Title: Fecal short-chain fatty acids in human children at 14 versus 6 months of age

Stool from a birth cohort was sampled at 6 and 14 months of age, and five short-chain fatty acids were measured by targeted GC-MS. By 14 months most children have stopped breastfeeding and eat a varied solid diet. Butyrate is produced by anaerobic Firmicutes such as Faecalibacterium and Roseburia. It is a major energy source for colon epithelial cells.

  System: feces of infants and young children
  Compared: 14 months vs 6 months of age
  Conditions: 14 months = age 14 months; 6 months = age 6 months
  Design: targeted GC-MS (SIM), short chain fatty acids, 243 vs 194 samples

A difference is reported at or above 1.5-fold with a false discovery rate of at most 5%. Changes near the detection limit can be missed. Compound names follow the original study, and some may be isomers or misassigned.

Of 5 compounds compared, 1 was higher and none lower in “14 months” than in “6 months”.

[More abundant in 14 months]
name	factor	same direction in
Butyric acid	2-fold	210/243

The higher butyric acid fits the arrival of butyrate-producing Firmicutes as the microbiota shifts toward an adult-like community after weaning. Diet and microbial succession change together over this interval, so the two cannot be separated here.